## Mus musculus Qpctl – Glutaminyl-peptide cyclotransferase-like protein

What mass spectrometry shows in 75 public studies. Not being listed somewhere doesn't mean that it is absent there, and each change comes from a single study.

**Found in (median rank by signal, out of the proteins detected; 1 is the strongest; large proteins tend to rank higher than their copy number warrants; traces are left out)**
  microglia; #1200 of 6000 (3 studies, 1100 to 4300)
  pancreas; #1900 of 7400 (2 studies, 1300 to 2400)
  pancreatic islets; #1900 of 7200 (4 studies, 1800 to 1900)
  MIN6 cells; #2200 of 8300 (1 study)
  gonadal white adipocytes; #2300 of 7600 (1 study)
  jejunum; #2500 of 7600 (2 studies, 1800 to 3200)
  splenic red pulp macrophages; #3000 of 6400 (1 study)
  Paneth cells (Mus musculus with Salmonella enterica); #2600 of 4600 (1 study)
  epididymal white adipose tissue; #3200 of 6700 (2 studies, 2300 to 4100)
  proximal colon; #3100 of 5900 (1 study)
  peritoneal macrophages; #3300 of 6800 (1 study)
  Paneth cells; #2900 of 4600 (1 study)
  liver; #3600 of 6800 (16 studies, middle half 3200 to 4400)
  IMG microglial cells; #4000 of 8300 (1 study)
  colon epithelial cells; #3400 of 5800 (2 studies, 2500 to 4300)
  subcutaneous adipose tissue; #4200 of 8700 (1 study)
  visceral adipose tissue; #4300 of 8700 (1 study)
  bone marrow-derived macrophages; #3600 of 6300 (2 studies, 3300 to 4000)
  small intestine; #3900 of 6900 (1 study)
  hepatocytes; #4000 of 7100 (2 studies, 3900 to 4100)
  distal colon; #3700 of 6000 (1 study)
  cultured microglia; #4000 of 7000 (1 study)
  small intestine epithelium; #3400 of 4900 (1 study)
  NIH-3T3 cells; #4000 of 6800 (1 study)
  embryonic fibroblasts; #4300 of 7600 (6 studies, 1800 to 5300)
  primary neurons; #4800 of 9200 (1 study)
  brown adipose tissue; #4200 of 7000 (2 studies, 3800 to 4600)
  γδT17 cells; #3900 of 6100 (1 study)
  colon; #4900 of 9400 (2 studies, 4400 to 5500)
  CD8+ T cells; #4500 of 7700 (3 studies, 4200 to 5500)
  ovary; #4700 of 7900 (1 study)
  fibroblasts; #4800 of 7900 (1 study)
  large intestine; #4600 of 7300 (1 study)
  ileum; #4200 of 6100 (1 study)
  BV-2 cells; #5000 of 8100 (1 study)
  cortex; #4600 of 6700 (1 study)
  testis; #5000 of 7800 (2 studies, 4600 to 5300)
  kidney; #5300 of 8700 (2 studies, 3800 to 6700)
  C2C12 cells; #4800 of 7200 (1 study)
  muscle stem cells; #4800 of 6900 (1 study)
  glomeruli; #5800 of 9700 (1 study)
  spleen; #5600 of 8600 (3 studies, 4500 to 5900)
  spinal cord macrophages; #5600 of 8400 (1 study)
  kidney glomerulus; #5900 of 8800 (1 study)
  brain; #6900 of 11000 (1 study)

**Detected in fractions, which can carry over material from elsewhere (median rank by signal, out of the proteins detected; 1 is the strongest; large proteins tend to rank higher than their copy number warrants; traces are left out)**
  bone marrow, membranes; #2000 of 8500 (1 study)
  cerebral cortex, synaptosomes; #2100 of 8100 (1 study)
  hippocampus, synaptosomes; #2200 of 8100 (1 study)

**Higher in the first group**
  cytoplasmic fraction of bone marrow cells from INR leukemic mice co-cultured with bone marrow endothelial cells | Compound 27 Elovl1 inhibitor (5 days) vs vehicle | 1.5-fold (n=3)
  primary CD4+ T cells from mice transduced with an empty vector | CD3/CD28 activation for 24 h vs non-stimulated, empty vector | 1.6-fold (n=4)
  primary CD4+ T cells from mice transduced with an empty vector | CD3/CD28 activation for 48 h vs non-stimulated, empty vector | 1.5-fold (n=4)
  cultured mouse cells with mutant ZNG1 vs cultured mouse cells with wild-type ZNG1 | ZNG1 mutant vs wild type, both with Beng50 | 2.5-fold (n=4)
  mouse embryonic fibroblasts and early iPSC colonies during reprogramming with Yamanaka factors | CYLD-deficient vs wild-type, day 3 of reprogramming | 1.7-fold (n=3)
  mouse embryonic fibroblasts and early iPSC colonies during reprogramming with Yamanaka factors | CYLD-deficient vs wild-type, day 4 of reprogramming | 1.7-fold (n=3)
  mouse EPP2 pancreatic cancer cells with doxycycline-induced Cas9 | Ctu1 knockout vs control, both with 50 nM rapamycin | 1.7-fold (n=5)
  mouse EPP2 pancreatic cancer cells with doxycycline-induced Cas9 | Elp3 knockout vs control, both with 50 nM rapamycin | 1.8-fold (n=5)
  sorted male germ cells from mouse testis | zygotene vs leptotene spermatocytes | 2.5-fold (n=3)
  sorted male germ cells from mouse testis | early diplotene vs late pachytene spermatocytes | 1.5-fold (n=3)

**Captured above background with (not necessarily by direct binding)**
  biotin-phenol proximity-labeled streptavidin pull-downs from AAV-infected primary mouse cortical neurons | APEX2-CDK3 proximity labeling vs control AAV | quantified only in APEX2-CDK3 (n=3)

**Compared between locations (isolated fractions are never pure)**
  Mus musculus | pDC vs cDC2 | 2-fold higher (n=4)